**MGAL_10B089237 (Heterogeneous nuclear ribonucleoprotein U-like protein 1), Mytilus galloprovincialis**

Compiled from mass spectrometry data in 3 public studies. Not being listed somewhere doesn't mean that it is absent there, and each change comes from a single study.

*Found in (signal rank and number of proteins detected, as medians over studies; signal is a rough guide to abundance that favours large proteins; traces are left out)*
- gill: #120 of 3600 (1 study)
- oocytes: #130 of 2700 (1 study)
- hemocytes: #89 of 1100 (1 study)